Title: Human serum metabolites in early localized Lyme disease compared with healthy controls

Early localized Lyme disease is the first stage of Borrelia infection, usually marked by a single expanding erythema migrans rash at the tick bite with flu-like symptoms. Pre-treatment patient serum was compared with serum from healthy people from Lyme-endemic and non-endemic regions. Samples were analysed by reversed-phase LC-MS in positive ion mode for a selected panel of lipids, bile acids, acylcarnitines and eicosanoids.

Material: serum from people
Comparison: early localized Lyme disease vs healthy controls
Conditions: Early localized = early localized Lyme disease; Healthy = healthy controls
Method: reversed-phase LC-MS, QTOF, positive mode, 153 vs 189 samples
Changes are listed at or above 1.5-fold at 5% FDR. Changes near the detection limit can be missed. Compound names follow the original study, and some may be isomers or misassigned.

Of 22 compounds tested, 3 were higher and none lower in “Early localized” than in “Healthy”.

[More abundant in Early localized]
compound	fold_change	same_direction_in
HETE	2.2x	108/153
Arachidonic acid	2x	112/153
SM 18:1;O2/16:0	1.5x	109/153

Arachidonic acid and its oxidation product HETE rise about two-fold, pointing to early activation of eicosanoid-producing inflammatory pathways. Sphingomyelin 18:1;O2/16:0 is modestly higher. Changes at this stage are smaller and fewer than once the infection has disseminated.